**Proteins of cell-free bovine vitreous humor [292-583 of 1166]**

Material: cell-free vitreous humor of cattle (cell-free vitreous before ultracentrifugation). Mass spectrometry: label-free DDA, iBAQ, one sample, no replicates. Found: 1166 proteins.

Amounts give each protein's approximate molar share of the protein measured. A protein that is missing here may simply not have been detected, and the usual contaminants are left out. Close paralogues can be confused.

C2 (Complement C2): 0.034%; CXCL16 (C-X-C motif chemokine 16): 0.034%; PTMA (Prothymosin alpha): 0.034%; GGH (Gamma-glutamyl hydrolase): 0.034%; SERPIND1 (SERPIND1 protein): 0.033%; FETUB (Fetuin-B): 0.033%; C9 (Complement component C9): 0.033%; VIT (Vitrin): 0.033%; ACAT2 (Acetyl-Coenzyme A acetyltransferase 2): 0.033%; OTUB1 (OTU domain, ubiquitin aldehyde binding 1): 0.033%; CTSB (Cathepsin B): 0.033%; CADM1 (Cell adhesion molecule 1): 0.033%; STMN1 (Stathmin): 0.033%; TAGLN2 (Transgelin-2): 0.033%; NUTF2 (Nuclear transport factor 2): 0.033%; CNTN1 (Contactin-1): 0.032%; VTN (Uncharacterized protein): 0.032%; EIF4A2 (Eukaryotic initiation factor 4A-II): 0.032%; SERPINB6 (Serpin B6): 0.032%.
RAP1GDS1 (Rap1 GTPase-GDP dissociation stimulator 1): 0.032%; IMPA1 (Inositol monophosphatase 1): 0.032%; UBA1 (Ubiquitin-like modifier-activating enzyme 1): 0.032%; PFKL (ATP-dependent 6-phosphofructokinase, liver type): 0.031%; CD44 (CD44 antigen): 0.031%; Q2HJH3 (Ester hydrolase C11orf54 homolog): 0.031%; GSTM4 (Glutathione S-transferase Mu 1): 0.031%; PFN2 (Profilin-2): 0.031%; NSF (Uncharacterized protein): 0.03%; UBE2L3 (Ubiquitin-conjugating enzyme E2 L3): 0.03%; CHRDL1 (Uncharacterized protein): 0.03%; HDGFRP3 (HDGF like 3): 0.029%; PPP2R1A (Serine/threonine-protein phosphatase 2A 65 kDa regulatory subunit A alpha isoform): 0.029%; FGB (Fibrinogen beta chain): 0.029%; EFNA5 (Uncharacterized protein): 0.029%; CHGB (Secretogranin-1): 0.029%; ASRGL1 (Isoaspartyl peptidase/L-asparaginase): 0.029%; RAB3A (Ras-related protein Rab-3A): 0.029%; CPQ (Carboxypeptidase Q): 0.029%.
RS1 (Uncharacterized protein): 0.029%; VIM (Vimentin): 0.028%; ACOT7 (Uncharacterized protein): 0.028%; TUBA4A (Tubulin alpha-4A chain): 0.028%; PDAP1 (Uncharacterized protein): 0.028%; HDHD2 (Haloacid dehalogenase-like hydrolase domain-containing protein 2): 0.028%; TUBB5 (Tubulin beta-5 chain): 0.027%; DPYSL3 (DPYSL3 protein): 0.027%; MAPRE2 (Microtubule-associated protein RP/EB family member 2): 0.027%; FMOD (Fibromodulin): 0.027%; FBN1 (Fibrillin-1): 0.026%; WFDC2 (Uncharacterized protein): 0.026%; PSAT1 (Phosphoserine aminotransferase): 0.026%; AGT (Angiotensinogen): 0.026%; DAG1 (Dystroglycan 1): 0.026%; CRYBB1 (Beta-crystallin B1): 0.026%; STIP1 (Stress-induced-phosphoprotein 1): 0.026%; PYGB (Glycogen phosphorylase, brain form): 0.026%; FKBP4 (Peptidyl-prolyl cis-trans isomerase FKBP4): 0.026%.
EEF2 (Elongation factor 2): 0.025%; SERPINI1 (Uncharacterized protein): 0.025%; HDGF (Hepatoma-derived growth factor): 0.025%; CREG1 (Uncharacterized protein): 0.025%; ATIC (Bifunctional purine biosynthesis protein ATIC): 0.025%; FSTL5 (Uncharacterized protein): 0.025%; GSTM2 (Uncharacterized protein): 0.025%; SELENOP (Selenoprotein P): 0.025%; LGALS1 (Galectin-1): 0.025%; LUM (Lumican): 0.025%; FHL1 (Uncharacterized protein): 0.025%; LTBP2 (Latent-transforming growth factor beta-binding protein 2): 0.024%; PPP2CA (Serine/threonine-protein phosphatase 2A catalytic subunit alpha isoform): 0.024%; HSPA1A/HSPA1B (Heat shock 70 kDa protein 1A): 0.024%; CNMD (Leukocyte cell-derived chemotaxin 1): 0.024%; CPLX3 (Complexin-3): 0.024%; DSTN (Destrin): 0.024%; CDH2 (Cadherin-2): 0.023%; CMPK1 (UMP-CMP kinase): 0.023%.
HNRPD (Heterogeneous nuclear ribonucleoprotein D): 0.023%; Q29437 (Primary amine oxidase, liver isozyme): 0.023%; ARL3 (ADP-ribosylation factor-like protein 3): 0.023%; PDC (Phosducin): 0.023%; COX17 (Uncharacterized protein): 0.022%; NDRG2 (Protein NDRG2): 0.022%; PFKM (ATP-dependent 6-phosphofructokinase, muscle type): 0.022%; SUB1 (SUB1 protein): 0.022%; G3N2S8 (Uncharacterized protein): 0.022%; PITPNA (Phosphatidylinositol transfer protein alpha isoform): 0.022%; PCSK1N (PCSK1N protein): 0.022%; MSTN (Growth/differentiation factor 8): 0.022%; FKBP3 (Peptidyl-prolyl cis-trans isomerase FKBP3): 0.022%; PPP1CB/PPP1CC/PPP1CA (Serine/threonine-protein phosphatase PP1-beta catalytic subunit): 0.022%; NFASC (Uncharacterized protein): 0.022%; UBE2D3/UBE2D2 (Ubiquitin-conjugating enzyme E2 D3): 0.022%; WARS1 (Tryptophan--tRNA ligase, cytoplasmic): 0.022%; VNN1 (Pantetheinase): 0.022%; MAPK1 (Mitogen-activated protein kinase 1): 0.021%.
HTRA1 (Serine protease HTRA1): 0.021%; GLOD4 (Uncharacterized protein): 0.021%; IDH1 (Isocitrate dehydrogenase [NADP] cytoplasmic): 0.021%; PPP1R2 (Protein phosphatase inhibitor 2): 0.021%; LANCL1 (Glutathione S-transferase LANCL1): 0.021%; F1N3L5 (Uncharacterized protein): 0.02%; NAGA (Alpha-N-acetylgalactosaminidase): 0.02%; UBE2I (SUMO-conjugating enzyme UBC9): 0.02%; HSPA12A (Uncharacterized protein): 0.02%; AGRN (Uncharacterized protein): 0.02%; C28H10ORF116 (Chromosome 10 open reading frame 116 ortholog): 0.02%; CDHR1 (Cadherin-related family member 1): 0.02%; LMAN2 (LMAN2 protein): 0.019%; IGF2 (Insulin-like growth factor 2): 0.019%; HSPG2 (Uncharacterized protein): 0.019%; TXNL1 (Uncharacterized protein): 0.019%; PHYHIPL (Phytanoyl-CoA hydroxylase interacting protein-like): 0.019%; ADM (Pro-adrenomedullin): 0.019%; HNRNPK (Heterogeneous nuclear ribonucleoprotein K): 0.019%.
TPPP (Tubulin polymerization-promoting protein): 0.019%; VCAN (Versican core protein): 0.019%; CALR (Calreticulin): 0.019%; MAP2K1 (MAP2K1 protein): 0.018%; RNH1 (Uncharacterized protein): 0.018%; CNRIP1 (CB1 cannabinoid receptor-interacting protein 1): 0.018%; CD59 (CD59 molecule, complement regulatory protein): 0.018%; CRTAC1 (Uncharacterized protein): 0.018%; EFEMP2 (EGF-containing fibulin-like extracellular matrix protein 2): 0.018%; LCAT (Lecithin-cholesterol acyltransferase): 0.018%; GLRX (Glutaredoxin-1): 0.018%; NPEPPS (Uncharacterized protein): 0.018%; ALDH3A1 (Aldehyde dehydrogenase): 0.018%; DDX39B (Spliceosome RNA helicase DDX39B): 0.017%; GPLD1 (Phosphatidylinositol-glycan-specific phospholipase D): 0.017%; NQO1 (NAD(P)H dehydrogenase, quinone 1): 0.017%; GSTA4 (Glutathione S-transferase A4): 0.017%; SH3BGRL2 (SH3 domain-binding glutamic acid-rich-like protein 2): 0.017%; FBXO2 (F-box only protein 2): 0.017%.
RELN (Reelin): 0.017%; SERPINA5 (Plasma serine protease inhibitor): 0.017%; PAM (Peptidyl-glycine alpha-amidating monooxygenase): 0.016%; GYG1 (Uncharacterized protein): 0.016%; ITIH2 (Inter-alpha-trypsin inhibitor heavy chain H2): 0.016%; PAFAH1B1 (Platelet-activating factor acetylhydrolase IB subunit beta): 0.016%; LHPP (Phospholysine phosphohistidine inorganic pyrophosphate phosphatase): 0.016%; PPT1 (Palmitoyl-protein thioesterase 1): 0.016%; APEX1 (DNA repair nuclease/redox regulator APEX1): 0.016%; GMFB (Glia maturation factor beta): 0.016%; MARCKS (Myristoylated alanine-rich C-kinase substrate): 0.016%; HSPB6 (Heat shock protein beta-6): 0.016%; MSLN (MSLN protein): 0.016%; WBP2 (Uncharacterized protein): 0.016%; ALDH9A1 (4-trimethylaminobutyraldehyde dehydrogenase): 0.016%; FGF1 (Fibroblast growth factor 1): 0.015%; MAP2 (Microtubule-associated protein): 0.015%; ME1 (Malic enzyme): 0.015%; EEF1A1 (Elongation factor 1-alpha 1): 0.015%.
SMOC1 (SPARC related modular calcium binding 1): 0.015%; BLVRB (Flavin reductase (NADPH)): 0.015%; AAMDC (Mth938 domain-containing protein): 0.015%; MAP4 (Microtubule-associated protein 4): 0.015%; MEGF10 (Uncharacterized protein): 0.015%; RARRES2 (Retinoic acid receptor responder protein 2): 0.015%; RAC1/RAC2 (Ras-related C3 botulinum toxin substrate 1): 0.015%; SH3GL2 (SH3-domain GRB2-like 2): 0.015%; RANBP1 (Ran-specific GTPase-activating protein): 0.014%; IGFBP2 (Insulin-like growth factor-binding protein 2): 0.014%; MAP1LC3A (Microtubule-associated protein 1 light chain 3 alpha): 0.014%; CDH6 (Cadherin-6): 0.014%; CAND1 (Cullin-associated NEDD8-dissociated protein 1): 0.014%; ENOPH1 (Enolase-phosphatase E1): 0.014%; UBE2V1 (Ubiquitin-conjugating enzyme E2 variant 1): 0.014%; RAB1A (RAB1A, member RAS oncogene family): 0.014%; STC2 (Uncharacterized protein): 0.014%; MAT2B (Methionine adenosyltransferase 2 subunit beta): 0.014%; SNX12 (SNX12 protein): 0.014%.
CFD (Complement factor D): 0.014%; EPYC (Epiphycan): 0.014%; HNRNPA1 (Heterogeneous nuclear ribonucleoprotein A1): 0.014%; QPCT (Glutaminyl-peptide cyclotransferase): 0.014%; LCN2 (Uncharacterized protein): 0.013%; CCL14 (Chemokine (C-C motif) ligand 14): 0.013%; DLG2 (Uncharacterized protein): 0.013%; NELL2 (Protein kinase C-binding protein NELL2): 0.013%; PACSIN1 (Protein kinase C and casein kinase substrate in neurons protein 1): 0.013%; GOLM1 (Uncharacterized protein): 0.013%; IDI1 (Isopentenyl-diphosphate Delta-isomerase 1): 0.013%; F1MLW8 (Uncharacterized protein): 0.013%; COTL1 (Coactosin-like protein): 0.013%; ACBD7 (Acyl-CoA-binding domain-containing protein 7): 0.013%; SCRG1 (SCRG1 protein): 0.012%; RAB5B (Uncharacterized protein): 0.012%; S100A12 (Protein S100-A12): 0.012%; CTSF (Cathepsin F): 0.012%; SFRP1 (Secreted frizzled-related protein 1): 0.012%.
PGP (Glycerol-3-phosphate phosphatase): 0.012%; OMG (Oligodendrocyte myelin glycoprotein): 0.012%; PDXP (Chronophin): 0.012%; RAD23A (UV excision repair protein RAD23 homolog A): 0.012%; FGA (Fibrinogen alpha chain): 0.012%; MAPRE3 (Microtubule-associated protein, RP/EB family, member 3): 0.012%; FABP7 (Fatty acid-binding protein, brain): 0.012%; CST3 (Cystatin-C): 0.011%; CFL2 (Cofilin-2): 0.011%; NUDC (Nuclear migration protein nudC): 0.011%; DNM1 (Dynamin-1): 0.011%; PAFAH1B3 (Platelet-activating factor acetylhydrolase IB subunit alpha1): 0.011%; LRIT1 (Uncharacterized protein): 0.011%; SERPINA3-8 (Serpin A3-8): 0.011%; PSMB1 (Proteasome subunit beta type-1): 0.011%; CNDP2 (Cytosolic non-specific dipeptidase): 0.011%; SERPINA3-4/SERPINA3-3 (Serpin A3-4): 0.011%; PSMA5 (Proteasome subunit alpha type-5): 0.011%; VGF (Neurosecretory protein VGF): 0.011%.
F10 (Coagulation factor X): 0.011%; SMAP1 (Uncharacterized protein): 0.011%; NRXN1 (Neurexin-1): 0.011%; PGLS (6-phosphogluconolactonase): 0.011%; GMPR2 (GMP reductase 2): 0.01%; NPTX1 (Uncharacterized protein): 0.01%; H3-3A/H3-5 (Histone H3.3): 0.01%; C7 (Complement component C7): 0.01%; EIF4H (Eukaryotic translation initiation factor 4H): 0.01%; FSTL1 (Follistatin-related protein 1): 0.01%; LAMP2 (Lysosomal-associated membrane protein 2): 0.01%; NPTX2 (Uncharacterized protein): 0.01%; SNCA (Alpha-synuclein): 0.01%; SPOCK1 (Uncharacterized protein): 0.01%; UCHL3 (Ubiquitin carboxyl-terminal hydrolase isozyme L3): 0.01%; GBE1 (Uncharacterized protein): 0.01%; PVRL1 (Nectin-1): 0.01%; CZIB (CXXC motif containing zinc binding protein): 0.01%; SERPINA7 (Thyroxine-binding globulin): 0.01%.
LIN7A/LIN7C (Protein lin-7 homolog A): 0.0099%; DNPEP (Aspartyl aminopeptidase): 0.0099%; ATP6V1A (V-type proton ATPase catalytic subunit A): 0.0099%; RAB6C (Uncharacterized protein): 0.0098%; RNASET2 (RNASET2 protein): 0.0098%; ARF4 (ADP-ribosylation factor 4): 0.0098%; KLK1 (Glandular kallikrein): 0.0098%; PRDX4 (Peroxiredoxin-4): 0.0097%; SDF4 (45 kDa calcium-binding protein): 0.0097%; CAPZB (F-actin-capping protein subunit beta): 0.0097%; FDPS (Farnesyl pyrophosphate synthase): 0.0097%; IMPG1 (Interphotoreceptor matrix proteoglycan 1): 0.0097%; LOC100139891 (palmitoyl-protein hydrolase): 0.0096%; PA2G4 (Proliferation-associated 2G4, 38kDa): 0.0096%; TPM3/TPM1/TPM2 (Tropomyosin alpha-3 chain): 0.0095%; PIN1 (Peptidyl-prolyl cis-trans isomerase NIMA-interacting 1): 0.0094%; NCDN (Neurochondrin): 0.0094%; NANS (N-acetylneuraminic acid synthase): 0.0094%; HSPA4 (Uncharacterized protein): 0.0093%.
PLXNB2 (Uncharacterized protein): 0.0092%; DCXR (L-xylulose reductase): 0.0091%; PDCD5 (Programmed cell death protein 5): 0.0091%; KIAA0513 (Uncharacterized protein): 0.0091%; PVALB (Parvalbumin alpha): 0.0091%; BPNT1 (3'(2'),5'-bisphosphate nucleotidase 1): 0.0091%; ITIH1 (Inter-alpha-trypsin inhibitor heavy chain H1): 0.0091%; FSTL4 (Uncharacterized protein): 0.009%; BCAT1 (Branched-chain-amino-acid aminotransferase): 0.009%; PCBP1 (Poly(rC)-binding protein 1): 0.009%; NUDT3 (Diphosphoinositol polyphosphate phosphohydrolase 1): 0.009%; FARSB (FARSB protein): 0.0089%; CACYBP (Calcyclin-binding protein): 0.0089%; USO1 (General vesicular transport factor p115): 0.0088%; SEZ6L (Uncharacterized protein): 0.0088%; SSB (Lupus La protein homolog): 0.0087%; CHADL (Uncharacterized protein): 0.0086%; COL9A2 (Uncharacterized protein): 0.0086%; TGFB2 (Transforming growth factor beta-2 proprotein): 0.0083%.
PRKAR2A (cAMP-dependent protein kinase type II-alpha regulatory subunit): 0.0083%; PAPPA2 (Uncharacterized protein): 0.0083%; PPID (Peptidyl-prolyl cis-trans isomerase D): 0.0081%; COL2A1 (Collagen alpha-1(II) chain): 0.0081%; RAB7A (Ras-related protein Rab-7a): 0.0081%; VSNL1 (Visinin-like protein 1): 0.0081%; NAXE (NAD(P)H-hydrate epimerase): 0.008%; PPP1R7 (Protein phosphatase 1 regulatory subunit 7): 0.008%; RAB11B/RAB11A (Ras-related protein Rab-11B): 0.0079%; DNM1L (Dynamin-1-like protein): 0.0079%; CAPZA2 (F-actin-capping protein subunit alpha-2): 0.0079%; F1MVK1 (Uncharacterized protein): 0.0079%; TOM1L2 (Uncharacterized protein): 0.0078%; ARRB1 (Beta-arrestin-1): 0.0078%; ACTR2 (Actin-related protein 2): 0.0077%; ECM2 (Extracellular matrix protein 2): 0.0077%; DPYSL5 (DPYSL5 protein): 0.0076%; CMBL (Uncharacterized protein): 0.0076%; MCFD2 (Uncharacterized protein): 0.0076%.
MPI (Mannose-6-phosphate isomerase): 0.0075%; PSMA7 (Proteasome subunit alpha type-7): 0.0075%; RUFY3 (Uncharacterized protein): 0.0075%; SIRPA (Tyrosine-protein phosphatase non-receptor type substrate 1): 0.0075%; ITIH5 (Inter-alpha-trypsin inhibitor heavy chain H5): 0.0074%; S100A11 (Uncharacterized protein): 0.0074%; CNTN4 (Uncharacterized protein): 0.0073%.